Pcdhb2 – Protocadherin beta 2, Mus musculus

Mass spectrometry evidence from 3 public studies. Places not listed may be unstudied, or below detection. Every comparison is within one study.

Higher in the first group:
- Ndufs4 knockout vs non-targeting control [allograft tumors of mouse melanoma cells grown in C57BL/6 mice]: 1.7x (n=4)

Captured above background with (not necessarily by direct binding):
- PSD95 intrabody-TurboID vs control TurboID, AppNL-G-F mice, 6 months [biotinylated proteins captured from hippocampal CA1 pyramidal neurons of mice]: quantified only in APP 6m PSD95 (n=4)
- anti-IgLON5 antibody-induced IgLON5 cluster proximity labeling vs control IgG labeling [primary hippocampal neurons from wild-type neonatal mice cultured to DIV12, biotinylated by antibody-guided proximity labeling]: quantified only in anti-IgLON5 (n=4)